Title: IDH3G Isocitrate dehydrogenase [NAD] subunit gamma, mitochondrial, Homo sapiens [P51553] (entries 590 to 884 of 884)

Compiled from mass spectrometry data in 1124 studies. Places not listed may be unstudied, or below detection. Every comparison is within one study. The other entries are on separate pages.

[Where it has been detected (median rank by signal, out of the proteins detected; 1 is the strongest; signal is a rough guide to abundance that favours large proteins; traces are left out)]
BJ-5ta cells	rank 3000 of 6400 (1 study)
LNCaP AI cells	rank 3100 of 6700 (1 study)
honeycomb cyst airway	rank 2200 of 3500 (1 study)
blood outgrowth endothelial cells	rank 3500 of 8300 (1 study)
UPMM3 cells	rank 2200 of 3200 (1 study)
teratoma	rank 2200 of 3400 (1 study)
bone marrow mesenchymal progenitor cells	rank 2200 of 3500 (1 study)
tonsil	rank 2300 of 3600 (2 studies, 1200 to 3400)
HFFF2 cells (Homo sapiens with Human betaherpesvirus 5)	rank 3200 of 6800 (1 study)
OMM2.5 cells	rank 2200 of 3400 (1 study)
SeAx cells	rank 2300 of 3500 (1 study)
HCT-15 cells	rank 2800 of 5400 (1 study)
Panc 10.05 cells	rank 2800 of 5500 (1 study)
embryonic stem cells	rank 3500 of 8100 (4 studies, 2000 to 4700)
iPSC-derived astrocytes (Homo sapiens with JC polyomavirus)	rank 3400 of 7600 (1 study)
NBL-S cells	rank 2400 of 3900 (1 study)
double-positive cells	rank 2900 of 5800 (1 study)
D283 Med cells	rank 3800 of 9600 (1 study)
synovial fibroblasts	rank 3000 of 6000 (1 study)
hepatocyte-like cells	rank 2200 of 3300 (1 study)
T24 cells	rank 2900 of 5700 (3 studies, 1400 to 3000)
SCC-25 cells	rank 2200 of 3300 (1 study)
A549 cells (Homo sapiens with Simian adenovirus Y25 with Severe acute respiratory syndrome coronavirus 2)	rank 3100 of 6400 (1 study)
skin-derived mast cells	rank 2500 of 4100 (1 study)
kidney endothelial cells	rank 3600 of 8500 (1 study)
UT-7 cells	rank 3000 of 5900 (1 study)
activated CD4+ T cells	rank 2300 of 3400 (1 study)
cholangiocytes	rank 3400 of 7500 (1 study)
differentiated neural progenitor cells	rank 3000 of 5900 (1 study)
fibroblasts (Homo sapiens with human cytomegalovirus)	rank 3200 of 6600 (1 study)
Flp-In T-REx 293 cells	rank 3600 of 8300 (1 study)
anterior lens capsule	rank 2900 of 5500 (1 study)
fibroblasts	rank 3400 of 7300 (3 studies, 1400 to 4800)
SIG-M5 cells	rank 3000 of 5800 (1 study)
UM-UC-3 cells	rank 2900 of 5200 (1 study)
A673 cells	rank 3100 of 5900 (2 studies, 2700 to 3500)
coronary artery smooth muscle cells	rank 2500 of 4000 (1 study)
skin fibroblasts	rank 2500 of 3800 (5 studies, 1700 to 5200)
Expi293F cells	rank 2300 of 3400 (1 study)
liver sinusoidal endothelial cells	rank 3300 of 6800 (1 study)
ovarian carcinoma	rank 2700 of 4400 (1 study)
femoral artery	rank 2500 of 3600 (1 study)
nasal mucosa	rank 2600 of 4000 (1 study)
retinal pigment epithelium	rank 3500 of 7100 (1 study)
EGI-1 cells	rank 3100 of 5800 (1 study)
Flp-In 293 cells	rank 3600 of 7700 (1 study)
KGN cells	rank 2800 of 4600 (2 studies, 2100 to 3500)
HUVEC-CS cells	rank 3200 of 5900 (1 study)
DAOY cells	rank 3200 of 5900 (2 studies, 3100 to 3300)
HK-2 cells (Homo sapiens with Severe acute respiratory syndrome coronavirus 2)	rank 2700 of 4300 (1 study)
SiHa cells (Homo sapiens with Human papillomavirus type 16)	rank 2600 of 3900 (1 study)
dermal microvascular endothelial cells	rank 3400 of 6700 (2 studies, 3000 to 3800)
MEL202 R625G-DEG cells	rank 3700 of 7900 (1 study)
vertebra bone marrow	rank 3100 of 5400 (1 study)
DU145 cells	rank 3300 of 6000 (1 study)
SW480 and SW620 cells	rank 2500 of 3700 (1 study)
CaOV3 cells	rank 3000 of 5000 (1 study)
synovial membrane	rank 3500 of 7000 (1 study)
jejunal enteroids	rank 3500 of 6700 (1 study)
intracellular in epithelial cells (Pseudomonas aeruginosa with Homo sapiens)	rank 2800 of 4200 (1 study)
ARPE-19 cells	rank 3500 of 6600 (2 studies, 2800 to 4200)
neural stem cells	rank 4000 of 8400 (2 studies, 2900 to 5100)
neural progenitor cells	rank 3600 of 6700 (2 studies, 3600 to 3700)
MOLT-4 cells	rank 3500 of 6100 (1 study)
EA.hy926 cells	rank 3900 of 7900 (2 studies, 2200 to 5700)
AC16 cells	rank 3600 of 6500 (2 studies, 3000 to 4200)
iPSC-derived neural cells	rank 4100 of 8300 (1 study)
cultured breast cell line	rank 3800 of 6900 (1 study)
T-ALL cells	rank 4000 of 7500 (1 study)
trophectoderm-like cells	rank 4300 of 8600 (1 study)
pelvis bone marrow	rank 3400 of 5500 (1 study)
lentoid bodies	rank 4300 of 8700 (1 study)
HEL cells	rank 3400 of 5500 (1 study)
induced pluripotent stem cells	rank 4100 of 7800 (11 studies, middle half 3600 to 4800)
neutrophils	rank 3300 of 5000 (1 study)
OVSAHO cells	rank 3300 of 5000 (1 study)
HFFF2 cells	rank 3800 of 6700 (1 study)
OVCAR-8 cells	rank 3800 of 6300 (2 studies, 3500 to 4100)
MFM223 and MDA-MB-231 cells	rank 4000 of 6900 (1 study)
telencephalic organoids	rank 3700 of 5900 (1 study)
colon cancer cells	rank 3800 of 6100 (1 study)
metastatic pancreatic ductal adenocarcinoma tumor	rank 4100 of 7000 (1 study)
iPSC-derived neuronal cells	rank 4300 of 7600 (1 study)
breast	rank 3800 of 5900 (3 studies, 1100 to 4200)
Jurkat cells	rank 4400 of 7600 (4 studies, 3800 to 5100)
NALM-6 cells	rank 4700 of 8100 (1 study)
THP-1 macrophages (Homo sapiens with Vaccinia virus)	rank 4700 of 7200 (1 study)
fibroblasts (Homo sapiens with Murine respirovirus)	rank 4800 of 7300 (1 study)
embryoid bodies	rank 5500 of 9500 (1 study)

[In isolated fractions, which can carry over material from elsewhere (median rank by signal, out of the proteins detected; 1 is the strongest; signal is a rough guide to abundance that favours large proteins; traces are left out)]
spinal cord, synaptoneurosomes	rank 310 of 5500 (1 study)
brain, sarkosyl-insoluble fraction	rank 210 of 2500 (1 study)
HEK293T cells, mitochondria	rank 250 of 2800 (3 studies, 240 to 490)
HAP1 cells, mitochondria	rank 250 of 2700 (1 study)
K562 cells, mitochondria soluble fraction	rank 260 of 2200 (1 study)
cerebral cortex, insoluble fraction	rank 200 of 1200 (1 study)
fibroblasts, mitochondria	rank 290 of 2300 (1 study)
U2OS cells, mitochondrial membranes	rank 400 of 3600 (1 study)
substantia nigra, synaptosomes	rank 230 of 1100 (1 study)
glioblastoma cells, mitochondria-associated membranes	rank 660 of 7500 (1 study)
K562 cells, mitochondria	rank 440 of 3100 (1 study)
IMR-90 cells, insoluble fraction	rank 700 of 7300 (1 study)
cerebral cortex, sarkosyl-insoluble fraction	rank 350 of 1800 (1 study)
skeletal muscle, mitochondria-enriched fraction	rank 280 of 1100 (1 study)
brain, extracellular matrix	rank 300 of 1200 (1 study)
U2OS cells, mitochondria-enriched membranes	rank 550 of 3900 (1 study)
angular gyrus, Sarkosyl-soluble fraction	rank 570 of 4000 (1 study)
HCT116 cells, nucleus	rank 630 of 4700 (1 study)
HEK293T cells, gel filtration complex fractions	rank 360 of 1500 (1 study)
angular gyrus, sarkosyl-insoluble fraction	rank 830 of 7500 (1 study)
U2OS cells, mitochondria	rank 440 of 2100 (1 study)
HEK293 cells, mitochondria	rank 560 of 3100 (6 studies, 270 to 1000)
fibroblasts, mitochondria-enriched membranes	rank 600 of 3100 (1 study)
PC-3 cells, membranes	rank 730 of 4600 (1 study)
cerebral cortex, synaptoneurosomes	rank 800 of 5400 (1 study)
substantia nigra, neuromelanin granules	rank 460 of 1800 (1 study)
retinal pigment epithelium, mitochondria-enriched fraction	rank 720 of 4100 (1 study)
HEK293 cells, nucleoplasm	rank 750 of 4000 (1 study)
SH-SY5Y cells, mitochondria	rank 710 of 3000 (1 study)
hippocampus, lysis buffer extract	rank 870 of 4300 (1 study)
retina, lysis buffer extract	rank 890 of 4400 (1 study)
frontal cortex, sarkosyl-insoluble fraction	rank 620 of 2100 (1 study)
16HBE14o- cells, microvesicles	rank 860 of 3800 (1 study)
brain white matter, myelin	rank 960 of 4600 (1 study)
umbilical vein endothelial cells, mitochondria	rank 820 of 2900 (1 study)
engineered vascular tissue, ECM-enriched extract (guanidine)	rank 1400 of 7800 (1 study)
MDA-MB-231 cells, membranes	rank 1100 of 4300 (1 study)
LAPC-4 cells, extracellular vesicles	rank 1200 of 5600 (1 study)
pancreatic cancer cell lines, cell surface	rank 1100 of 3600 (1 study)
foreskin fibroblasts, cytoplasm	rank 1400 of 5900 (1 study)
retina, RIPA buffer extract	rank 1200 of 4600 (1 study)
engineered vascular tissue, soluble extract	rank 1700 of 8100 (1 study)
K562 cells, NP-40-soluble fraction	rank 1600 of 5400 (1 study)
IMR-90 cells, soluble fraction	rank 1800 of 7100 (1 study)

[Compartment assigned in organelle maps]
mitochondrion	U2OS cells, NCI-H2009 cells, Flp-In 293 cells, MRC-5 cells, fibroblasts, HFFF2 cells, liver, HEK293 cells, SGBS adipocytes, THP-1 cells, iNeurons, iPSC-CMs, A549 cells

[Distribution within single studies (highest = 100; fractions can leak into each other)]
SK-BR-3 cells 100, HCC1569 cells 72, MCF7 cells 67, HCC1954 cells 66, down to HCC1937 cells 45
SUM185PE cells 100, HCC2157 cells 79, MDA-MB-468 cells 74, MDA-MB-231 cells 72, down to HCC1599 cells 54
HT-29 cells 100, RKO cells 77, induced pluripotent stem cells 55
foreskin fibroblasts 100, embryoid bodies 44, embryonic stem cells 39
EBV B lymphoblastoid cells cell surface 100, BEL-1 cells cell surface 45, RS4;11 cells cell surface 29
HL-60 cells 100, ML-2 cells 70, SD-1 cells 69, SKM-1 cells 68, down to SET-2 cells 12
SK-MEL-3 cells 100, SK-MEL-1 cells 58, G-361 cells 55, A375 cells 48, down to RPMI-7951 cells 38
COG-LL-356h cells 100, ALL-PO cells 96, MN-60 cells 87, CCRF-SB cells 86, down to Jurkat cells 32
HUVEC 100, iPSC-derived endothelial cells 76, induced pluripotent stem cells 20
HEK293T cells 100, CAL-33 cells 70, SK-N-AS cells 50, Jurkat cells 21
adipocytes 100, white adipose tissue 57, stromal vascular fraction 44
PLC/PRF/5 cells 100, HuH-1 cells 99, SNU-387 cells 81, SNU-182 cells 71, down to Hep3B cells 19
MCF7 cells 100, K562 cells 86, NCI-H2030 cells 72, SK-MEL-2 cells 68, down to Jurkat cells 25
PANC-1 cells 100, AsPC-1 cells 35, SW1990 cells 29, Panc 10.05 cells 24, down to MIA PaCa-2 cells 7
LNCaP cells 100, K562 cells 60, MCF7 cells 50, HEK293 cells 48, down to Jurkat cells 7
PLC/PRF/5 cells 100, HuH-1 cells 99, SNU-387 cells 79, SNU-182 cells 71, down to Hep3B cells 19
fractions of neural stem cells: cytosol 100, whole 82, nucleus 29
fractions of MDA-MB-231 cells: motile vesicles 100, large extracellular vesicles 95, blebbisomes 32, small extracellular vesicles 6

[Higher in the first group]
gemcitabine (20 nM, 24 h) vs untreated, in human A375 melanoma cells: 1.5-fold (n=3)
adipogenic differentiation (14 days) vs undifferentiated, in human bone marrow-derived mesenchymal stromal cells expanded in culture: 2.5-fold (n=5)
cortical organoids (IDMA medium) vs undifferentiated iPSCs, in 10-week cortical organoids differentiated from human induced pluripotent stem cells vs human induced pluripotent stem cells (UCLiOO017-A-1 line): 5.3-fold (n=3)
cortical organoids (BrainPhys medium) vs undifferentiated iPSCs, in 10-week cortical organoids differentiated from human induced pluripotent stem cells vs human induced pluripotent stem cells (UCLiOO017-A-1 line): 9.1-fold (n=3)
STM METTL3 inhibitor vs DMSO, in cultured human cells: 1.3-fold (n=4)
30 days of differentiation vs undifferentiated stem cells, in human neocortex-derived neuroepithelial stem cell cultures: 2.8-fold (n=3)
60 days of differentiation vs undifferentiated stem cells, in human neocortex-derived neuroepithelial stem cell cultures: 3.2-fold (n=3)
90 days of differentiation vs undifferentiated stem cells, in human neocortex-derived neuroepithelial stem cell cultures: 3.2-fold (n=3)
120 days of differentiation vs undifferentiated stem cells, in human neocortex-derived neuroepithelial stem cell cultures: 3.1-fold (n=2)
rosiglitazone vs solvent control, in adipocytes differentiated in culture from stromal vascular fraction cells of human subcutaneous adipose tissue: 4.5-fold (n=7)
CSC-enriched spheroids in serum-free 3D culture vs adherent parental cells in serum-containing medium, in human HCT116 colorectal cancer cells: 2.8-fold (n=3)
hypoxia (1% O2, 1 week) vs normoxia (21% O2), in human HEK293 wild-type cells: 1.5-fold (n=3)
day 20 of HC3X differentiation vs day 0 undifferentiated, in human induced pluripotent stem cells undergoing hepatogenic differentiation: 6.1-fold (n=4)
HCMV infection (72 h) vs mock, in wild-type cells, in human HFF-1 foreskin fibroblasts: 1.9-fold (n=4)
HCMV infection (48 h) vs mock, in ZAP knockout cells, in human HFF-1 foreskin fibroblasts: 1.6-fold (n=4)
HCMV infection (72 h) vs mock, in ZAP knockout cells, in human HFF-1 foreskin fibroblasts: 1.6-fold (n=4)
venetoclax-azacitidine resistant subline vs parental, in human HL-60 acute myeloid leukemia cells: 2-fold (n=4)
narciclasine (24 h) vs DMSO, in human HMC3 microglial cells: 1.6-fold (n=3)
miR-940 overexpression vs control pre-miR transfection, in human HT-1080 fibrosarcoma cells: 1.6-fold (n=4)
PHD2 and GSTP1 double knockout vs control, in human HT29 colorectal cancer cells: 1.6-fold (n=3)
Inflachromene (5 days) vs untreated, in proliferative early-passage human IMR90 lung fibroblasts: 1.5-fold (n=3)
induced hepatocytes vs iPSCs, both control, in induced hepatocytes differentiated from human iPSCs in culture vs human induced pluripotent stem cells: 2.6-fold (n=5)
Ngn2-induced neurons (18 days) vs hiPSCs, in human hiPSC-derived Ngn2-induced neurons vs human hiPSCs: 5.3-fold (n=2)
day 2 vs day 0 of neuronal differentiation, in H9 human embryonic stem cells differentiating into induced neurons by NGN2 induction: 1.4-fold (n=2)
day 4 vs day 0 of neuronal differentiation, in H9 human embryonic stem cells differentiating into induced neurons by NGN2 induction: 1.4-fold (n=2)
day 6 vs day 0 of neuronal differentiation, in H9 human embryonic stem cells differentiating into induced neurons by NGN2 induction: 1.5-fold (n=2)
day 8 vs day 0 of neuronal differentiation, in H9 human embryonic stem cells differentiating into induced neurons by NGN2 induction: 1.9-fold (n=2); this study has 3 more such comparisons
day 7 of neuronal induction vs undifferentiated iPSCs, in human iPSC-derived cells carrying doxycycline-inducible NGN2, cultured feeder-free: 2.4-fold (n=3)
day 14 of neuronal induction vs undifferentiated iPSCs, in human iPSC-derived cells carrying doxycycline-inducible NGN2, cultured feeder-free: 3-fold (n=3)
day 60 vs day 5 of maturation, wild type, in human iPSC-derived cardiomyocytes: 16-fold (n=3)
day 60 vs day 5 of maturation, cTnC D65A mutant, in human iPSC-derived cardiomyocytes: 17-fold (n=3)
iPSC-derived endothelial cells (day 21) vs undifferentiated iPSCs, in human iPSC-derived endothelial cells vs human induced pluripotent stem cells: 3.9-fold (n=3)
day 17 of differentiation vs day 0, in human induced pluripotent stem cells differentiated into keratinocytes in culture: 2.4-fold (n=5)
day 3 of neuronal differentiation vs undifferentiated iPSCs, in human KOLF2.1J iPSCs differentiated into neurons in culture: 1.7-fold (n=5)
day 7 of neuronal differentiation vs undifferentiated iPSCs, in human KOLF2.1J iPSCs differentiated into neurons in culture: 2.5-fold (n=5)
day 10 of neuronal differentiation vs undifferentiated iPSCs, in human KOLF2.1J iPSCs differentiated into neurons in culture: 3.2-fold (n=5)
day 14 of neuronal differentiation vs undifferentiated iPSCs, in human KOLF2.1J iPSCs differentiated into neurons in culture: 2-fold (n=5); this study has 2 more such comparisons
day 3 vs day 0 of doxycycline-induced NGN3 differentiation, in human NGN3-inducible iPSC-derived neurons (NGN3m line) differentiated in culture: 1.7-fold (n=3)
day 5 vs day 0 of doxycycline-induced NGN3 differentiation, in human NGN3-inducible iPSC-derived neurons (NGN3m line) differentiated in culture: 3.4-fold (n=3)
day 5 vs day 3 of doxycycline-induced NGN3 differentiation, in human NGN3-inducible iPSC-derived neurons (NGN3m line) differentiated in culture: 1.8-fold (n=3)
day 13 of differentiation vs day 0 iPSCs, in human Ff-I01 iPSCs differentiated into hepatocyte-like cells in 2D culture: 1.9-fold (n=3)
day 17 of differentiation vs day 0 iPSCs, in human Ff-I01 iPSCs differentiated into hepatocyte-like cells in 2D culture: 5.3-fold (n=2)
day 21 of differentiation vs day 0 iPSCs, in human Ff-I01 iPSCs differentiated into hepatocyte-like cells in 2D culture: 4-fold (n=3)
PMA vs untreated, in SNORD127-inactivated cells, in human K562 cells with SNORD127 gene inactivated: 2.4-fold (n=3)
PMA vs untreated, in SNORD98-inactivated cells, in human K562 cells with SNORD98 gene inactivated: 2.1-fold (n=4)
PMA vs untreated, in SNORD91A-inactivated cells, in human K562 cells with SNORD91A gene inactivated: 1.6-fold (n=4)
chromophobe renal cell carcinoma tumour vs adjacent healthy kidney tissue, in adjacent non-tumour kidney tissue from patients with chromophobe renal cell carcinoma: 5.7-fold (n=10)
differentiation day 2 (48 h) vs proliferating myoblasts (day -1), in immortalized human KM155C25 skeletal muscle satellite cells: 1.3-fold (n=3)
differentiation day 3 (72 h) vs proliferating myoblasts (day -1), in immortalized human KM155C25 skeletal muscle satellite cells: 1.3-fold (n=3)
differentiation day 4 (96 h) vs proliferating myoblasts (day -1), in immortalized human KM155C25 skeletal muscle satellite cells: 1.3-fold (n=3)
severe alcohol-related hepatitis vs healthy liver, in RIPA-insoluble protein fraction of human liver tissue: 2-fold (n=11)
tamoxifen-resistant (TAMR) vs parental, both serum-starved and unstimulated, in human MCF7 breast cancer cells: 1.8-fold (n=3)
tamoxifen-resistant (TAMR) cells with 4-hydroxytamoxifen vs parental cells in normal medium, in human MCF7 breast cancer cells: 1.6-fold (n=3)
palbociclib (7 days) vs DMSO, in serum-containing medium, in human MDA-MB-231 breast cancer cells: 1.5-fold (n=2)
palbociclib (7 days) vs DMSO, serum-free medium for the last 24 h, in human MDA-MB-231 breast cancer cells: 1.5-fold (n=3)
E14 (1 µM, 18 h) vs DMSO, in human MM.1S multiple myeloma cells: 1.6-fold (n=4)
day 10 vs day 1 of differentiation, with IGF1, in primary human myotubes differentiated in culture from skeletal muscle myoblasts in serum-free medium: 1.6-fold (n=4)
doxycycline-induced CDS2 knockout vs DMSO vehicle, in human OMM2.5 uveal melanoma cells expressing Cas9 with a doxycycline-inducible CDS2 sgRNA: 1.7-fold (n=3)
day 59 duct-like organoids vs day 13 pancreatic progenitors, in pancreatic cells differentiated in vitro from human embryonic stem cell line HUES8: 2.1-fold (n=3)
500 nM brequinar (7 days) vs DMSO, in human PaTu-8902 pancreatic cancer cells: 1.4-fold (n=3)
5 uM brequinar (7 days) vs DMSO, in human PaTu-8902 pancreatic cancer cells: 1.5-fold (n=3)
5 uM brequinar (24 h) vs DMSO, in human PaTu-8988T pancreatic cancer cells: 1.4-fold (n=3)
signet ring carcinoma cells vs non-cancerous epithelial cells, in laser-microdissected cells from formalin-fixed prostate tissue of a patient with signet ring cell carcinoma: 1.5-fold (n=3)
day 8 vs day 0 of neuronal induction, 3D culture, in human ReNcell neural stem cells differentiated into neurons: 1.4-fold (n=2)
day 18 vs day 0 of neuronal induction, 3D culture, in human ReNcell neural stem cells differentiated into neurons: 1.6-fold (n=2)
retinoic acid in 10% FBS for 6 days vs undifferentiated, in human SH-SY5Y neuroblastoma cells: 2.5-fold (n=3)
retinoic acid then retinoic acid plus TPA in 10% FBS for 6 days vs undifferentiated, in human SH-SY5Y neuroblastoma cells: 2.5-fold (n=3)
retinoic acid in 3% FBS for 6 days vs undifferentiated, in human SH-SY5Y neuroblastoma cells: 1.9-fold (n=3)
retinoic acid then retinoic acid plus TPA in 3% FBS for 6 days vs undifferentiated, in human SH-SY5Y neuroblastoma cells: 2-fold (n=3)
differentiation for 10 days vs undifferentiated, wild type, in human SH-SY5Y neuroblastoma cells: 2.5-fold (n=3)
long-term endurance training vs untrained, in women, in vastus lateralis skeletal muscle of adult women: 1.3-fold (n=8)
MZ1-resistant vs parental, in human SUM159 breast cancer cells: 1.7-fold (n=4)
day 60 vs day 40, in intact dorsal forebrain-enriched telencephalic organoids grown from human H9 embryonic stem cells: 1.5-fold (n=3)
day 90 vs day 60, in intact dorsal forebrain-enriched telencephalic organoids grown from human H9 embryonic stem cells: 1.4-fold (n=3)
20 nm ammonium gold nanoparticles (15 µg/mL, 24 h) vs untreated, in undifferentiated human THP-1 monocytic cells: 1.9-fold (n=3)
MVA infection (12 h) vs mock-infected (12 h), in PMA-differentiated human THP-1 macrophages: 1.3-fold (n=2)
PMA-differentiated M0 macrophages vs undifferentiated THP-1 monocytes, in PMA-differentiated human THP-1 macrophages vs human THP-1 cells: 2.8-fold (n=3)
DON vs untreated, in human U937 promonocytic cells: 1.3-fold (n=3)
DON plus prostratin vs untreated, in human U937 promonocytic cells: 1.3-fold (n=3)
TA shRNA knockdown vs wild type (10 days), in human WaGa Merkel cell carcinoma cells: 2.1-fold (n=3)

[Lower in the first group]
EBV infection (2 days) vs uninfected, in primary B cells isolated from human peripheral blood and cultured: 1.5-fold (n=3)
EBV infection (4 days) vs uninfected, in primary B cells isolated from human peripheral blood and cultured: 2.1-fold (n=3)
EBV infection (7 days) vs uninfected, in primary B cells isolated from human peripheral blood and cultured: 1.9-fold (n=3)
EBV infection (14 days) vs uninfected, in primary B cells isolated from human peripheral blood and cultured: 1.7-fold (n=3)
EBV infection (28 days) vs uninfected, in primary B cells isolated from human peripheral blood and cultured: 1.6-fold (n=3)
RS-35d (20 µM, 24 h) vs DMSO vehicle, in human BxPC-3 pancreatic ductal adenocarcinoma cells: 1.5-fold (n=3)
hESC-macrophage engraftment vs no macrophages, day 3, in engineered cardiac microtissues from human embryonic stem cell-derived cardiomyocytes and fibroblasts: 1.6-fold (n=7)
GC7 vs untreated, in human DU145 prostate cancer cells: 1.6-fold (n=3)
embryoid bodies vs iPSCs, in embryoid bodies differentiated from human hi12 iPSCs vs human hi12 induced pluripotent stem cells: 1.5-fold (n=3)
UVA irradiation (7 days) vs unirradiated, in primary normal human epidermal keratinocytes (NHEK) expanded in culture: quantified only in control 7 d (n=3)
cerebral amyloid angiopathy vs non-demented controls (Braak 0-3), in frontal cortex tissue homogenates from human donors: 1.8-fold (n=5)
HNF4A DNA-binding domain deletion vs wild type, at day 16, in immature hepatocytes (day 16 of differentiation) derived from human embryonic stem cells: 1.7-fold (n=4)
elesclomol with CuCl2 vs vehicle (DMSO), in human HT-1080 fibrosarcoma cells: 1.4-fold (n=3)
iPSC 201B7 vs parental dermal fibroblasts, in human induced pluripotent stem cells 201B7 vs human dermal fibroblasts HDF1388 in culture: 3.1-fold (n=3)
chronic BRAF-inhibitor resistant vs parental, both DMSO-treated, in human K029A melanoma cells: 1.6-fold (n=3)
day 34 vs day 22 of differentiation, in kidney organoids differentiated from human induced pluripotent stem cells: 1.7-fold (n=3)
TR-57 (150 nM, 48 h) vs DMSO vehicle, in human MDA-MB-231 triple-negative breast cancer cells: 2.9-fold (n=11)
PC3 prostate cancer cells vs benign RWPE-1 cells, both in MEM, in human PC3 prostate cancer cells vs human RWPE-1 benign prostate epithelial cells: 2.4-fold (n=3)
STAU1 knockdown vs control, in human RD embryonal rhabdomyosarcoma cells: 1.7-fold (n=3)
2 days after wounding vs 1 day after wounding, in full-thickness skin biopsies from leg wounds of healthy older adults: 1.5-fold (n=14)
7 days after wounding vs 1 day after wounding, in full-thickness skin biopsies from leg wounds of healthy older adults: 1.9-fold (n=14)
TNF plus cycloheximide (24 h) vs before treatment, in culture supernatant of human THP-1 cells: quantified only in 0 h (n=4)
CPSF6 knockdown vs non-silencing control, both at 37 °C, in human U-2 OS osteosarcoma cells: 1.5-fold (n=4)
CPSF6 knockdown vs non-silencing control, both at 32 °C, in human U-2 OS osteosarcoma cells: 1.6-fold (n=4)

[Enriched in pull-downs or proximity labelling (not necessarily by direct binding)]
x-alk-TA probe with UV vs without UV, in neutravidin pull-downs of clicked probe-labeled proteins from human epithelial cancer cells: 2-fold (n=4)
RPAP3 BioID vs EGFP BioID, starvation, in streptavidin pull-downs of BioID-labelled proteins from human Flp-In T-REx 293 cells: 2.1-fold (n=3)
UXT BioID vs EGFP BioID, starvation, in streptavidin pull-downs of BioID-labelled proteins from human Flp-In T-REx 293 cells: 3-fold (n=3)
MTS-APEX2 labelling pull-down vs negative control, in streptavidin pull-downs of biotin-labelled proteins from human HEK293 cells expressing mitochondrial matrix-targeted APEX2: 56-fold (n=3)
K57A-Rlig1 pull-down vs bead control, unstressed cells, in pull-downs with recombinant K57A-Rlig1 from lysates of human HEK293 Rlig1-knockout cells vs pull-downs with beads alone from lysates of human HEK293 Rlig1-knockout cells: 4.6-fold (n=3)
K57A-Rlig1 pull-down vs bead control, menadione-treated cells, in pull-downs with recombinant K57A-Rlig1 from lysates of human HEK293 Rlig1-knockout cells vs pull-downs with beads alone from lysates of human HEK293 Rlig1-knockout cells: 4.9-fold (n=3)
anti-SSBP1 antibody vs control IgG, in antibody-guided proximity-labeling pull-downs from human HEK293T cells: 4.9-fold (n=3)
FAM134C homodimer pull-down vs Venus fragments alone, in anti-GFP pull-downs from human HEK293T cells transiently expressing split-Venus fragments: quantified only in FAM134C homodimer (n=3)
HA-FLAG-CCNF pull-down vs HA-FLAG-TBC1D7 pull-down, in anti-HA pull-downs from human SH-SY5Y cells stably expressing HA-FLAG-tagged proteins: quantified only in CCNF bait (n=3)
GFP-FAM134B pull-down vs GFP alone, in anti-GFP pull-downs from human U2OS cells: quantified only in FAM134B DMSO (n=3)
surface-biotinylated capture vs control capture, normoxia, in streptavidin pull-downs from human U87MG glioma cells: 4.5-fold (n=3)
surface-biotinylated capture vs control capture, hypoxia, in streptavidin pull-downs from human U87MG glioma cells: quantified only in Surface hypoxia (n=3)

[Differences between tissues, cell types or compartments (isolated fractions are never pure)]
primary adipocytes vs stromal vascular fraction, in Homo sapiens: 1.9-fold higher (n=7)
density fraction 4 (endo-lysosomal-enriched EVs) vs fraction 1 (plasma membrane-enriched EVs), in extracellular vesicles isolated by density gradient from postmortem brain tissue of individuals with Alzheimer's disease: 1.7-fold lower (n=8)
density fraction 7 (mitochondria-enriched EVs) vs fraction 4 (endo-lysosomal-enriched EVs), in extracellular vesicles isolated by density gradient from postmortem brain tissue of individuals with Alzheimer's disease: 4.3-fold higher (n=8)
density fraction 8 vs fraction 1, in extracellular vesicles isolated by density gradient from postmortem brain tissue of individuals with Alzheimer's disease: 5-fold higher (n=5)
membrane/organelle fraction vs cytosol, resting cells, in Homo sapiens CD4+ T cells: 4.1-fold higher (n=3)
CD8+ T cells vs B cells, in Homo sapiens: 3.4-fold lower (n=4)
isolated cerebral vessels vs bulk cortical tissue, in cortical brain tissue of healthy adult humans: 4.2-fold lower (n=4)
FOXJ1-positive vs FOXJ1-negative epithelium, in laser-microdissected epithelial cells from human fallopian tube lesions and high-grade serous carcinoma: 1.6-fold higher (n=25)
fibroblastic foci vs IPF alveoli, in laser-capture microdissected formalin-fixed lung tissue from humans: 5.6-fold lower (n=12)
foreskin fibroblasts vs H9 embryonic stem cells, in Homo sapiens: 2.5-fold higher (n=3)
foreskin fibroblasts vs HS980 embryonic stem cells, in Homo sapiens: 1.4-fold higher (n=3)
nuclear fraction vs cytoplasmic fraction, in Homo sapiens HEK293F cells: quantified only in cytoplasm input (n=4)
HepG2 cells vs PH5CH hepatocytes, in Homo sapiens: 1.6-fold higher (n=3)
HT-29 cells vs iPSCs, in Homo sapiens: 1.7-fold higher (n=3)
HUVECs vs iPSCs, in Homo sapiens: 5-fold higher (n=3)
MoVes vs small EVs, in extracellular vesicles from human MDA-MB-231 breast cancer cells: 15-fold higher (n=3)
nucleus vs whole cell input, in human neural stem cells: 2.9-fold lower (n=4)
nucleus vs cytosol, in human neural stem cells: 3.5-fold lower (n=4)
hSYN1::dTomato+ neurons vs SOX2::EGFP+ progenitors at day 40, in Homo sapiens: 1.9-fold higher (n=3)
hSYN1::dTomato+ neurons vs SOX2::EGFP+ progenitors at day 60, in Homo sapiens: 1.8-fold higher (n=3)
hSYN1::dTomato+ neurons vs SOX2::EGFP+ progenitors at day 90, in Homo sapiens: 1.4-fold higher (n=3)
hSYN1::dTomato+ neurons vs SOX2::EGFP+ progenitors at day 120, in Homo sapiens: 1.5-fold higher (n=3)
islets vs exocrine tissue, non-pregnant, in Homo sapiens: 1.5-fold higher (n=6)
RS4;11 B-ALL cells vs EBV B lymphoblastoid cells, in Homo sapiens cell surface: 3.6-fold lower (n=3)
SCC-25 cells vs HSC-6 cells, in Homo sapiens: 4.1-fold lower (n=3)
white matter vs cortex in control brain, in laser-microdissected formalin-fixed post-mortem human brain tissue: 1.7-fold lower (n=3)

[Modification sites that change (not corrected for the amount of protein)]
K315 acetylation (P51553): HDAC3 knockout with catalytically inactive HDAC3 vs wild type, in human HAP1 cells: 1.4-fold lower (n=3)